## Peroxiredoxin-like 2A (prxl2a) in Danio rerio

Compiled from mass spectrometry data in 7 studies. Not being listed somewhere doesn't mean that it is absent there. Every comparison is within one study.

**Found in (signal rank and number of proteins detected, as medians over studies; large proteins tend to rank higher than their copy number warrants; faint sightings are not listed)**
• retina; no. 260 of 1300 (1 study)
• brain; no. 200 of 800 (1 study)
• liver; no. 1100 of 5200 (1 study)
• larva; no. 2000 of 6000 (1 study)
• embryo; no. 2600 of 7700 (1 study)
• sperm; no. 2400 of 4700 (1 study)
• larval trunk; no. 3600 of 6800 (1 study)